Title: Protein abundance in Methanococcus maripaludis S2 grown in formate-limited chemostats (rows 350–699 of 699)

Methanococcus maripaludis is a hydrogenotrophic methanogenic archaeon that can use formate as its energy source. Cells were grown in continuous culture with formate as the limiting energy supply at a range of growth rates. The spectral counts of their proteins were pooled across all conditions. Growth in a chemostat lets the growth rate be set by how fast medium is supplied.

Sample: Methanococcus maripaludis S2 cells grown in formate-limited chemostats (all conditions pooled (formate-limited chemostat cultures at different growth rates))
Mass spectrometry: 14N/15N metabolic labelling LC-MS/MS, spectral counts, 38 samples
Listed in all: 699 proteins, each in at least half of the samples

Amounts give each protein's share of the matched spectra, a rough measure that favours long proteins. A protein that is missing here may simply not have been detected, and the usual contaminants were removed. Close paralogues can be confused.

gene_name,accession,name,abundance (%),found_in
ilvE,Q6M0Y6,Branched-chain-amino-acid aminotransferase,0.068,33/38
ehbK,Q6LWT2,Polyferredoxin,0.067,38/38
MMP1030,Q6LYG1,Conserved hypothetical archaeal protein,0.067,38/38
cofH2,Q6M160,5-amino-6-(D-ribitylamino)uracil--L-tyrosine 4-hydroxyphenyl transferase 2,0.067,38/38
MMP0091,Q6M127,Conserved hypothetical archaeal protein,0.066,36/38
MMP1033,Q6LYF8,HEAT repeat protein,0.065,36/38
argF,Q6LZS1,Ornithine carbamoyltransferase,0.065,35/38
rpl34e,Q6LZK0,Large ribosomal subunit protein eL34,0.065,38/38
uvrA,Q6LZA0,UvrABC system protein A,0.065,28/38
glyS,Q6M0Q7,Glycine--tRNA ligase,0.064,38/38
MMP0335,Q6M0D6,Uncharacterized protein,0.064,37/38
MMP1300,Q6LXP9,Uncharacterized protein,0.063,35/38
MMP0345,Q6M0C6,PBP domain-containing protein,0.063,34/38
gatE,Q6LXT2,Glutamyl-tRNA(Gln) amidotransferase subunit E,0.063,35/38
MMP0312,Q6M0F9,Conserved hypothetical archaeal protein,0.063,38/38
ehbN,Q6LY40,Energy conserving hydrogenase B large subunit,0.063,38/38
cobA,Q6LYM4,Uroporphyrin-III C-methyltransferase,0.062,38/38
MMP1358,Q6LXJ2,Ferredoxin,0.062,38/38
MMP0978,Q6LYL3,RNA-binding protein,0.062,38/38
MMP1611,Q6LWU3,Proteasome assembly chaperone family protein,0.061,38/38
rpl30e,Q6LXI6,Large ribosomal subunit protein eL30,0.06,38/38
MMP0593,Q6LZN1,Site-determining protein,0.06,37/38
mptA,Q6M183,GTP cyclohydrolase MptA,0.059,37/38
MMP1113,Q6LY78,"Transketoloase, C terminal half",0.059,38/38
cheY,Q6LYQ5,Chemotaxis protein CheY,0.059,38/38
lysS,P0CW67,Lysine--tRNA ligase,0.059,37/38
MMP0914,Q6LYS4,Conserved hypothetical archaeal protein,0.057,34/38
MMP1252,Q6LXU5,CBS domain,0.057,37/38
thi4,Q6LXJ8,Thiamine thiazole synthase,0.056,37/38
MMP0292,Q6M0H8,Uncharacterized protein,0.056,38/38
rpl21e,Q6M125,Large ribosomal subunit protein eL21,0.056,37/38
MMP0291,Q6M0H9,Hydrogenase expression/formation protein related,0.056,34/38
fwdB,Q6LWL8,Tungsten-containing formylmethanofuran dehydrogenase 2 subunit B,0.056,37/38
gch3,Q6M066,GTP cyclohydrolase III,0.056,33/38
mptN,Q6LZC7,Tetrahydromethanopterin:alpha-L-glutamate ligase,0.055,35/38
ppaC,Q6M0Q0,"Inorganic pyrophosphatase, manganese-dependent",0.055,37/38
rpo5,P61519,DNA-directed RNA polymerase subunit Rpo5,0.054,38/38
MMP1400,Q6LXF1,Small zinc finger protein HVO-2753-like zinc-binding pocket domain-containing protein,0.054,38/38
MMP1176,Q6LY17,"Putative iron transport system substrate-binding protein, N-term half",0.054,31/38
MMP0765,Q6LZ64,Uncharacterized protein,0.053,36/38
purD,Q6M079,Phosphoribosylamine--glycine ligase,0.053,38/38
nadE,Q6LXK1,NH(3)-dependent NAD(+) synthetase,0.052,38/38
hisE,P62348,Phosphoribosyl-ATP pyrophosphatase,0.052,38/38
frcD,Q6LZ10,Coenzyme F420-reducing hydrogenase subunit delta,0.052,34/38
flaB3,Q6LWP1,Flagellin,0.052,37/38
pheS,Q6LX56,Phenylalanine--tRNA ligase alpha subunit,0.051,36/38
rpo11,Q6M0K9,DNA-directed RNA polymerase subunit Rpo11,0.051,38/38
MMP1161,Q6LY32,Conserved hypothetical Archael protein,0.051,35/38
comC,Q6LY58,L-sulfolactate dehydrogenase/(S)-hydroxyglutaric acid dehydrogenase,0.05,37/38
MMP0440,Q6M032,DNA-directed RNA polymerase subunit E,0.05,38/38
thiC,P61428,Phosphomethylpyrimidine synthase,0.049,38/38
argB,Q6M154,Acetylglutamate kinase,0.049,35/38
MMP1181,Q6LY12,Iron transport system binding protein,0.049,31/38
rpoK,Q6LXM3,"DNA-directed RNA polymerase, subunit K",0.049,38/38
MMP0569,Q6LZQ5,S-layer protein (TIGR01564 family),0.048,36/38
MMP0808,Q6LZ21,4Fe-4S ferredoxin-type domain-containing protein,0.048,34/38
hisG,P60807,ATP phosphoribosyltransferase,0.048,36/38
MMP1163,Q6LY30,CutA1 divalent ion tolerance protein Related Protein,0.048,30/38
MMP0550,Q6LZS4,"Similar to ABC-type amino acid transport system, periplasmic component",0.047,34/38
trxB,Q6LYN1,Thioredoxin reductase,0.047,32/38
eif6,Q6M156,Translation initiation factor 6,0.046,38/38
MMP0157,Q6M0W1,DNA-binding protein MMP0157,0.046,38/38
secF,Q6LX29,Protein-export membrane protein SecF,0.046,36/38
moaE,Q6LXW1,Molybdopterin biosynthesis MoaE,0.046,33/38
MMP0929,Q6LYQ9,Methyl-accepting chemotaxis protein (MCP),0.045,30/38
MMP1721,Q6LWI8,Conserved hypothetical archaeal protein,0.045,35/38
MMP0489,Q6LZY4,Uncharacterized protein,0.045,35/38
secD,Q6LX30,Protein-export membrane protein SecD,0.045,35/38
tyrS,Q6M0K7,Tyrosine--tRNA ligase,0.044,36/38
MMP0716,Q6LZB3,Acetohydroxyacid synthase small subunit Related,0.044,38/38
gatD,P61400,Glutamyl-tRNA(Gln) amidotransferase subunit D,0.044,34/38
leuS,Q6LZD2,Leucine--tRNA ligase,0.044,36/38
MMP0181,Q6M0T7,DUF4352 domain-containing protein,0.043,35/38
mtbA,Q6LYZ8,Uroporphyrinogen decarboxylase (URO-D),0.043,35/38
MMP0940,Q6LYP8,Related to ehbP of Methanothermobacter thermautotrophicus,0.043,37/38
MMP0487,Q6LZY6,Methyl-accepting chemotaxis protein,0.043,24/38
MMP1381,Q6LXH0,Beta-lactamase-like:ATP/GTP-binding site motif A (P-loop),0.042,38/38
MMP0913,Q6LYS5,Conserved hypothetical archaeal protein,0.042,33/38
korA,Q6M1B3,2-oxoglutarate oxidoreductase alpha subunit,0.042,35/38
hisC,P61003,Histidinol-phosphate aminotransferase,0.042,38/38
MMP0039,Q6M178,Type II secretion system protein GspF domain-containing protein,0.042,34/38
MMP0974,Q6LYL7,4Fe-4S ferredoxin-type domain-containing protein,0.042,29/38
sepS,Q6LZE1,O-phosphoserine--tRNA(Cys) ligase,0.042,38/38
MMP1091,Q6LYA0,UTP--glucose-1-phosphate uridylyltransferase,0.041,36/38
MMP0020,Q6M197,Putative nickel-responsive regulator,0.041,35/38
MMP0285,Q6M0I5,"Phosphoesterase, RecJ-like:TrkA-N:Phosphoesterase, DHHA1",0.041,33/38
ilvN,Q6LZH7,Acetohydroxyacid synthase small subunit,0.04,35/38
MMP1714,Q6LWJ5,Roadblock/LAMTOR2 domain-containing protein,0.04,27/38
speE,Q6LWX0,Polyamine aminopropyltransferase,0.04,35/38
MMP0656,Q6LZH2,Methanogenesis marker protein 17,0.04,37/38
MMP1303,Q6LXP6,Sensory transduction histidine kinase,0.04,34/38
rpo10,Q6LXM4,DNA-directed RNA polymerase subunit Rpo10,0.039,36/38
prf1,P61731,Peptide chain release factor subunit 1,0.039,34/38
carA,Q6LWW5,Carbamoyl phosphate synthase small chain,0.039,36/38
MMP0568,Q6LZQ6,Transcriptional regulator related protein,0.039,33/38
MMP0546,Q6LZS7,Protein MMP0546,0.038,31/38
MMP0235,Q6M0N5,Uncharacterized protein,0.038,32/38
MMP0358,Q6M0B3,Conserved hypothetical archaeal protein,0.038,33/38
purQ,Q6M0U0,Phosphoribosylformylglycinamidine synthase subunit PurQ,0.038,38/38
trpA,Q6LYI9,Tryptophan synthase alpha chain,0.037,33/38
ehaQ,Q6LX88,4Fe-4S ferredoxin-type domain-containing protein,0.037,36/38
MMP1593,Q6LWW1,TiaS-like TCKD domain-containing protein,0.037,34/38
MMP1250,Q6LXU7,6-pyruvoyl tetrahydropterin synthase,0.036,34/38
MMP0447,Q6M026,Nitrogenase related protein,0.036,35/38
MMP0429,Q6M042,DUF211 domain-containing protein,0.036,36/38
MMP1332,Q6LXL8,NAD binding site:FAD-dependent pyridine nucleotide-disulphide oxidoreductase,0.036,29/38
MMP0422,Q6M049,Uncharacterized protein,0.036,32/38
MMP1488,Q6LX64,Modulator of DNA gyrase,0.036,37/38
ef1b,Q6LXF0,Elongation factor 1-beta,0.035,35/38
MMP0453,Q6M020,Zinc metalloprotease,0.035,35/38
MMP1270,Q6LXS8,Orotidine 5'-phosphate decarboxylase,0.035,32/38
MMP0816,Q6LZ13,Bacterial seryl-tRNA synthetase related,0.035,35/38
MMP1115,Q6LY76,"Transketolase, N terminal half",0.035,38/38
MMP1486,Q6LX66,Putative mechanosensitive ion channel,0.035,30/38
MMP1317,Q6LXN2,Uncharacterized protein,0.035,37/38
MMP1240,Q6LXV6,O-phospho-L-seryl-tRNA:Cys-tRNA synthase,0.035,31/38
thrB,Q6M0H5,Homoserine kinase,0.034,34/38
top6B,Q6LYK2,Type 2 DNA topoisomerase 6 subunit B,0.034,32/38
MMP0177,Q6M0U1,Conserved hypothetical archaeal protein,0.034,36/38
pyrH,Q6M086,Uridylate kinase,0.034,33/38
MMP0166,Q6M0V2,MatE family member (Drug/sodium antiporters),0.033,33/38
manB,Q6LXH9,Phosphoglucomutase/phosphomannomutase,0.033,31/38
MMP1704,Q6LWK5,Conserved hypothetical archeal protein,0.033,37/38
rpl31e,Q6M155,Large ribosomal subunit protein eL31,0.033,38/38
MMP0852,Q6LYX7,Pyridoxamine 5'-phosphate oxidase,0.033,25/38
or900,Q6LWY9,Tetrahydromethanopterin S-methyltransferase subunit A,0.032,37/38
rpm,Q6LXC3,"Transcription factor TFIIS:DNA-directed RNA polymerase, M/15 kDa subunit",0.032,38/38
MMP0382,Q6M089,RNase L inhibitor,0.032,37/38
pheT,Q6LXU2,Phenylalanine--tRNA ligase beta subunit,0.032,33/38
porD,Q6LX46,Pyruvate oxidoreductase (Synthase) subunit delta,0.032,34/38
topA,Q6LYN4,DNA topoisomerase 1,0.032,33/38
aroQ,Q6LZP6,Chorismate mutase,0.032,35/38
gfcR,Q6M139,Transcriptional regulator GfcR,0.031,36/38
MMP1120,Q6LY71,"ATP-binding protein, ATPase-like:Histidine kinase, HAMP region:Histidine kinase A, N-terminal:Bacterial sensor protein C-term",0.031,30/38
ehbL,Q6LWT3,Ferredoxin,0.031,36/38
MMP0302,Q6M0G9,Uncharacterized protein,0.031,34/38
nrpR,Q6LZL7,Global nitrogen regulator NrpR,0.031,31/38
argH,O74026,Argininosuccinate lyase,0.03,37/38
MMP1375,Q6LXH6,SAM (And some other nucleotide) binding motif,0.03,32/38
truB,Q6LWM3,Probable tRNA pseudouridine synthase B,0.03,34/38
MMP1064,Q6LYC7,RNA-binding region RNP-1 (RNA recognition motif):Adenylate cyclase,0.03,35/38
MMP0327,Q6M0E4,AMP phosphorylase,0.03,34/38
MMP1447,Q6LXA5,Cro repressor family Helix-turn-helix motif containing protein,0.03,33/38
iorA2,Q6LZB6,Indolepyruvate oxidoreductase subunit IorA,0.03,32/38
MMP1679,Q6LWN0,UPF0179 protein MMP1679,0.029,34/38
MMP1475,Q6LX77,Uncharacterized protein,0.029,33/38
bioB,Q6M0Z2,Biotin synthetase,0.029,31/38
MMP0982,Q6LYK9,CobQ/CobB/MinD/ParA nucleotide binding domain-containing protein,0.029,34/38
ehaM,Q6LX92,Energy-converting hydrogenase A subunit M,0.029,36/38
MMP1525,Q6LX28,Modulator of DNA gyrase,0.029,36/38
argD,Q6LY90,Acetylornithine aminotransferase,0.028,31/38
MMP1152,Q6LY41,Conserved hypothetical archaeal protein,0.028,31/38
srp54,Q6LX03,Signal recognition particle 54 kDa protein,0.028,31/38
korG,Q6LXN4,2-oxoglutarate oxidoreductase gamma subunit,0.028,36/38
MMP0331,Q6M0E0,HIT domain-containing protein,0.028,28/38
MMP1652,P61618,Uncharacterized solute-binding protein MMP1652,0.028,31/38
MMP0214,Q6M0Q5,dITP/XTP pyrophosphatase,0.028,37/38
MMP0155,Q6M0W3,CRM domain-containing protein,0.027,29/38
MMP0723,Q6LZA6,Quercetin dioxygenase-like cupin family protein,0.027,27/38
sucC,Q6LY86,"Succinate-CoA ligase (ADP-forming), beta chain",0.027,32/38
MMP0042,Q6M175,Uncharacterized protein,0.027,35/38
MMP0311,Q6M0G0,Conserved hypothetical archaeal protein,0.027,32/38
purF,Q6LY47,Amidophosphoribosyltransferase,0.027,36/38
vorA,Q6LXS7,2-oxoisovalerate oxidoreductase subunit alpha,0.027,37/38
hemL,Q6M0P5,"Glutamate-1-semialdehyde 2,1-aminomutase",0.027,32/38
MMP0293,Q6M0H7,fructose-bisphosphate aldolase,0.026,28/38
MMP1549,Q6LX05,"AP endonuclease, family 2",0.026,34/38
MMP1162,Q6LY31,Flavodoxin:Beta-lactamase-like,0.026,25/38
MMP0668,Q6LZG1,Uncharacterized protein,0.026,32/38
glmS,Q6LWM9,Glutamine--fructose-6-phosphate aminotransferase [isomerizing],0.025,32/38
trpD,Q6LYI4,Anthranilate phosphoribosyltransferase,0.025,29/38
MMP0721,Q6LZA8,Ferredoxin,0.025,25/38
vhuD,Q6LWL3,F420-non-reducing hydrogenase vhu iron-sulfur subunit D,0.025,31/38
hisS,P60921,Histidine--tRNA ligase,0.025,30/38
flaB2,Q6LWP2,Flagellin,0.025,21/38
MMP0165,Q6M0V3,"ABC transporter, family 2",0.025,29/38
MMP0431,Q6M041,Rhodopsin-like GPCR superfamily:Beta-lactamase-like,0.024,32/38
hypE,Q6M0J6,Hydrogenase expression/formation protein,0.024,29/38
MMP0154,Q6M0W4,UPF0288 protein MMP0154,0.024,33/38
infB,Q6M0I6,Probable translation initiation factor IF-2,0.024,29/38
MMP1472,Q6LX80,RNA-free ribonuclease P,0.024,32/38
vorB,Q6LXS6,2-oxoisovalerate oxidoreductase subunit beta,0.023,34/38
MMP0113,Q6M105,Uncharacterized protein,0.023,34/38
MMP0622,Q6LZK5,ADP-ribosylglycohydrolase (DraG) homolog,0.023,31/38
MMP1473,Q6LX79,DUF356 domain-containing protein,0.023,31/38
MMP1241,Q6LXV5,Uncharacterized protein,0.023,33/38
MMP0370,Q6M0A1,Uncharacterized protein,0.023,35/38
rpe,Q6LY77,Ribulose-phosphate 3-epimerase,0.023,35/38
rpl39e,Q6M0V9,Large ribosomal subunit protein eL39,0.023,32/38
sucD,Q6LYN5,Succinate--CoA ligase,0.023,32/38
MMP0502,Q6LZX1,Uncharacterized protein,0.022,27/38
MMP0023,Q6M194,ClpP class serine protease,0.022,28/38
MMP1540,Q6LX13,Conserved hypothetical Archael protein,0.022,30/38
trpC,Q6LYI3,Indole-3-glycerol phosphate synthase,0.022,27/38
tgtA,Q6LZL5,tRNA-guanine(15) transglycosylase,0.022,31/38
MMP0433,Q6M039,Putative flavodoxin,0.022,32/38
MMP0002,Q6M1B4,UPF0425 pyridoxal phosphate-dependent protein MMP0002,0.022,33/38
MMP0833,Q6LYZ6,CobW C-terminal domain-containing protein,0.022,28/38
MMP0666,Q6LZG3,Na+/Pi-cotransporter related protein,0.022,27/38
rbo,Q6LY36,"Desulfoferrodoxin, ferrous iron-binding site",0.022,32/38
hisF,P62454,Imidazole glycerol phosphate synthase subunit HisF,0.021,27/38
hisB,P60888,Imidazoleglycerol-phosphate dehydratase,0.021,27/38
MMP1275,Q6LXS3,HTH cro/C1-type domain-containing protein,0.021,32/38
rpl24e,P61123,Large ribosomal subunit protein eL24,0.021,34/38
MMP0887,Q6LYV0,Stress-response A/B barrel domain-containing protein,0.021,32/38
MMP1520,Q6LX33,"ATP/GTP-binding site motif A (P-loop):HypB/UreG, nucleotide-binding:Hydrogenase accessory protein HypB",0.021,30/38
MMP0600,Q6LZM4,Probable minor pilin MMP0600,0.02,29/38
rps27e,Q6LWK1,30S ribosomal protein S27e,0.02,38/38
minD,Q6LY48,Site-determining protein,0.02,32/38
dys,Q6M0Y1,Probable deoxyhypusine synthase,0.02,34/38
secY,Q6LXD0,Protein translocase subunit SecY,0.02,31/38
hypD,Q6M0I1,Hydrogenase expression/formation protein,0.02,31/38
MMP1090,Q6LYA1,UDP-glucose 4-epimerase related,0.02,27/38
MMP0086,Q6M132,Putative transcriptional regulatory protein MMP0086,0.02,30/38
rpiA,Q6LY04,Ribose-5-phosphate isomerase A,0.02,30/38
modD,Q6LZV7,Nicotinate-nucleotide pyrophosphorylase [carboxylating],0.02,22/38
MMP1681,Q6LWM8,Phosphoadenosine phosphosulfate reductase,0.02,27/38
MMP1071,Q6LYC0,UPF0201 protein MMP1071,0.019,30/38
fdxA,Q6LY52,Ferredoxin,0.019,28/38
MMP0500,Q6LZX3,Iron-sulfur flavoprotein-related,0.019,26/38
cofE,Q6LYQ1,Coenzyme F420:L-glutamate ligase,0.019,30/38
MMP1052,Q6LYD9,Conserved hypothetical archaeal protein,0.019,28/38
ehaF,Q6LX99,Energy-converting hydrogenase A subunit F,0.019,32/38
MMP1487,Q6LX65,Lactaldehyde dehydrogenase,0.019,25/38
MMP0545,Q6LZS8,"Molybdenum cofactor biosynthesis protein:MoeA N-terminal region, domain I and II:MoeA C-terminal, domain IV",0.019,28/38
MMP0267,Q6M0K3,Conserved hypothetical archaeal protein,0.019,30/38
MMP0421,Q6M050,Methanogenesis marker protein 7,0.018,28/38
hemC,Q6LYW3,Porphobilinogen deaminase,0.018,31/38
cmk,Q6LZK1,Cytidylate kinase,0.018,34/38
korB,Q6LXN3,2-oxoglutarate oxidoreductase beta subunit,0.018,29/38
MMP0964,Q6LYM6,Uncharacterized protein,0.018,31/38
pyrF,Q6LZM2,Orotidine 5'-phosphate decarboxylase,0.018,28/38
MMP0635,Q6LZJ2,ABC transporter:ATPase subunit,0.018,19/38
MMP1194,Q6LXZ9,"Collagen triple helix repeat:Surface protein from Gram-positive cocci, anchor region",0.018,23/38
MMP1531,Q6LX22,Methanogenesis marker protein 2,0.017,24/38
MMP1217,Q6LXX8,Conserved hypothetical archaeal protein,0.017,29/38
MMP0624,Q6LZK3,Pyridoxamine 5'-phosphate oxidase N-terminal domain-containing protein,0.017,22/38
MMP1021,Q6LYH0,Uncharacterized protein,0.017,29/38
MMP0305,Q6M0G6,Oxidoreductase family member subunit beta,0.017,22/38
MMP1122,Q6LY69,GTP1/OBG family:ATP/GTP-binding site motif A (P-loop):TGS domain,0.017,35/38
MMP1166,Q6LY27,Related to iron-sulfur flavoprotein of Methanosarcina thermophila,0.017,30/38
MMP0544,Q6LZS9,MoaA/nifB/pqqE family,0.017,23/38
MMP0764,Q6LZ65,Uncharacterized protein,0.017,29/38
MMP1014,Q6LYH7,Elp3/MiaA/NifB-like radical SAM core domain-containing protein,0.017,27/38
nadX,Q6LZ92,L-aspartate dehydrogenase,0.017,30/38
glgA,Q6LXQ5,"Glycosyl transferase, group 1",0.016,28/38
pgk,P62423,Phosphoglycerate kinase,0.016,24/38
map,Q6LXA8,Methionine aminopeptidase,0.016,27/38
ehbO,Q6LWT5,Energy conserving hydrogenase B integral membrane subunit,0.016,26/38
MMP1646,Q6LWR1,Conserved hypothetical archaeal protein,0.016,33/38
MMP0792,Q6LZ37,Membrane protein,0.016,23/38
MMP0432,Q6M040,Uncharacterized protein,0.016,26/38
MMP0567,Q6LZQ7,Acyl-CoA thioester hydrolase,0.016,28/38
MMP1130,Q6LY61,Secondary thiamine-phosphate synthase enzyme,0.016,24/38
aspB-like1,Q6M0C0,DegT/DnrJ/EryC1/StrS aminotransferase,0.016,23/38
MMP1538,Q6LX15,Predicted transporter component,0.015,27/38
MMP0033,Q6M184,LysR family member,0.015,27/38
MMP0241,Q6M0M9,Conserved hypothetical archaeal protein,0.015,27/38
MMP0055,Q6M162,Conserved hypothetical Archael protein,0.015,31/38
MMP1261,Q6LXT6,DZANK-type domain-containing protein,0.015,29/38
MMP0715,Q6LZB4,Coenzyme F390 synthetase II,0.015,26/38
MMP1608,Q6LWU6,Rubrerythrin diiron-binding domain-containing protein,0.015,24/38
act,Q6LZP4,Radical-activating enzyme,0.015,27/38
purE,Q6M0I8,N5-carboxyaminoimidazole ribonucleotide mutase,0.014,31/38
aroK,Q6M0F1,Shikimate kinase,0.014,26/38
hom,Q6LWK7,Homoserine dehydrogenase,0.014,25/38
MMP0387,Q6M084,Microsomal signal peptidase 21 KD subunit,0.014,29/38
MMP0601,Q6LZM3,Probable minor pilin MMP0601,0.014,23/38
MMP0962,Q6LYM8,Zinc finger protein,0.014,24/38
MMP1288,Q6LXR1,Anhydromevalonate phosphate decarboxylase,0.014,20/38
thiM,Q6LY53,Hydroxyethylthiazole kinase,0.014,32/38
argJ,P62065,Glutamate N-acetyltransferase,0.014,25/38
ftsY,Q6LZE6,Signal recognition particle receptor FtsY,0.014,28/38
thyA,Q6LXH2,Putative thymidylate synthase,0.014,24/38
MMP0038,Q6M179,Type II secretion system protein GspF domain-containing protein,0.014,26/38
ribC,Q6M0T8,Riboflavin synthase,0.014,26/38
MMP0722,Q6LZA7,Conserved Hypothetical Archael Protein,0.013,25/38
MMP1072,Q6LYB9,Aminotransferase,0.013,25/38
MMP0001,Q6M1B5,Conserved archaeal protein,0.013,28/38
MMP1498,Q6LX54,Uncharacterized protein,0.013,27/38
MMP0168,Q6M0V0,Transcriptional regulator PadR-like family,0.013,25/38
mobB,Q6LXB1,ATP/GTP-binding site motif A (P-loop):Molybdopterin-guanine dinucleotide biosynthesis protein,0.013,26/38
MMP1648,Q6LWQ9,Phytoene dehydrogenase-like protein,0.013,26/38
thiI,Q6LXJ6,Probable tRNA sulfurtransferase,0.013,24/38
MMP0693,Q6LZD6,"Aminoacyl-tRNA synthetase, class II",0.013,23/38
MMP0115,Q6M103,Nitroreductase domain-containing protein,0.013,21/38
MMP1446,Q6LXA6,"Zn-finger, ZPR1 type:Zn-finger, ZPR1-related type",0.013,27/38
MMP1521,Q6LX32,Conserved hypothetical archaeal protein,0.012,25/38
MMP0605,Q6LZL9,K Homology domain-containing protein,0.012,23/38
MMP0591,Q6LZN3,Conserved hypothetical archaeal protein,0.012,26/38
MMP0402,Q6M069,Conserved hypothetical Archael protein,0.012,20/38
MMP0393,Q6M078,Phosphoesterase,0.012,25/38
MMP0532,Q6LZU1,Uncharacterized protein,0.012,21/38
MMP0902,Q6LYT5,UPF0107 protein MMP0902,0.012,27/38
MMP0357,Q6M0B4,UDP-N-acetylglucosamine 2-epimerase homolog,0.012,24/38
ehaN,Q6LX91,Energy conserving hydrogenase A small subunit,0.012,23/38
MMP0632,Q6LZJ5,ATP/GTP-binding site motif A (P-loop),0.012,21/38
MMP1508,Q6LX44,DUF357 domain-containing protein,0.011,21/38
moaC,Q6LYC5,Probable cyclic pyranopterin monophosphate synthase,0.011,25/38
rpl40e,P62026,Large ribosomal subunit protein eL40,0.011,24/38
CooC,Q6LYL4,CO dehydrogenase maturation factor,0.011,21/38
MMP0701,Q6LZC8,DUF1890 domain-containing protein,0.011,25/38
MMP0934,Q6LYQ4,Conserved hypothetical archaeal protein,0.011,26/38
MMP1443,Q6LXA9,GTP1/OBG family:ATP/GTP-binding site motif A (P-loop):TGS domain:Small GTP-binding protein domain,0.011,22/38
MMP1539,Q6LX14,Uncharacterized protein,0.011,26/38
cbiF,Q6LWP7,Precorrin-4 C11-methyltransferase,0.011,26/38
MMP1029,Q6LYG2,Uncharacterized protein,0.011,23/38
hpt,Q6M0X3,Hypoxanthine/guanine phosphoribosyltransferase,0.011,26/38
MMP0428,Q6M043,Vanadium nitrogenase-associated related protein N,0.011,23/38
MMP1062,Q6LYC9,Lon proteolytic domain-containing protein,0.011,22/38
MMP1690,Q6LWL9,Similar to phosphoribosylformimino-5-aminoimidazole carboxamide ribotide isomerase,0.011,23/38
pyrK,Q6LYR9,"Probable dihydroorotate dehydrogenase B (NAD(+)), electron transfer subunit",0.011,24/38
MMP1165,Q6LY28,"Haloacid dehalogenase/epoxide hydrolase:ATPase, E1-E2 type:Heavy metal transport/detoxification protein",0.011,21/38
MMP1118,Q6LY73,Uncharacterized protein,0.01,19/38
guaAA,Q6LXA7,GMP synthase [glutamine-hydrolyzing] subunit A,0.01,21/38
smc1,Q6LXF4,Chromosome partition protein Smc,0.01,23/38
mptG,Q6M0J1,Beta-ribofuranosylaminobenzene 5'-phosphate synthase,0.01,23/38
MMP0352,Q6M0B9,UDP-N-acetylglucosamine 3-dehydrogenase,0.01,22/38
rdxA,Q6LX01,Nitroreductase family,0.01,19/38
trpS,Q6LWW2,Tryptophan--tRNA ligase,0.0099,21/38
MMP1069,Q6LYC2,"Basic helix-loop-helix dimerization domain bHLH:Peptidase U7:Signal peptide peptidase, SppA 36 kDa type",0.0098,21/38
amtB,Q6M152,Ammonium transporter,0.0096,23/38
MMP0329,Q6M0E2,Uncharacterized protein,0.0096,22/38
mcrC,Q6LWZ7,Methyl-coenzyme M reductase operon protein C,0.0094,21/38
MMP1304,Q6LXP5,Response regulator receiver,0.0094,23/38
dut,Q6LYB6,dUTP diphosphatase,0.0092,22/38
MMP0549,Q6LZS5,Uncharacterized protein,0.0091,22/38
MMP1056,Q6LYD5,YcaO domain-containing protein,0.0091,21/38
MMP1109,Q6LY82,DUF373 family protein,0.009,20/38
MMP1328,Q6LXM2,Enolase,0.0089,22/38
nadA,Q6LXV4,Quinolinate synthase A,0.0087,23/38
rpoE2,Q6M031,Transcription elongation factor Spt4,0.0084,22/38
rpl44e,Q6LWK0,50S ribosomal protein L44e,0.0082,22/38
MMP1595,Q6LWV9,ATP/GTP-binding site motif A (P-loop):PUA domain:Queuine/other tRNA-ribosyltransferase:Uncharacterized domain 2,0.0082,22/38
MMP0972,Q6LYL9,Lipoprotein,0.0078,21/38
flaI,Q6LWN4,Flagella accessory protein I,0.0078,21/38
pdxT,P0C036,Pyridoxal 5'-phosphate synthase subunit PdxT,0.0078,21/38
comD,Q6M060,Sulfopyruvate decarboxylase subunit alpha,0.0078,21/38
aroE,Q6LYQ2,Shikimate dehydrogenase (NADP(+)),0.0077,21/38
ehbA,Q6LX83,Cation antiporter,0.0077,19/38
moaB,Q6LX67,Molybdenum cofactor biosynthesis protein,0.0076,19/38
MMP1663,Q6LWP6,Phosphomevalonate dehydratase large subunit,0.0076,19/38
MMP1428,Q6LXC4,Preprotein translocase subunit SecG,0.0075,20/38
pyrE,Q6LX60,Orotate phosphoribosyltransferase,0.0072,20/38
ftsA-2,Q6M0V8,Coenzyme F390 synthetase,0.0072,20/38
MMP0017,Q6M1A0,Radical SAM core domain-containing protein,0.0071,20/38
aroA,Q6LXY8,3-phosphoshikimate 1-carboxyvinyltransferase,0.0069,20/38
pyrB,Q6LWQ0,Aspartate carbamoyltransferase catalytic subunit,0.0069,19/38
MMP1164,Q6LY29,Heavy-metal transport ATPase related protein,0.0069,19/38
MMP0046,Q6M171,Uncharacterized protein,0.0069,19/38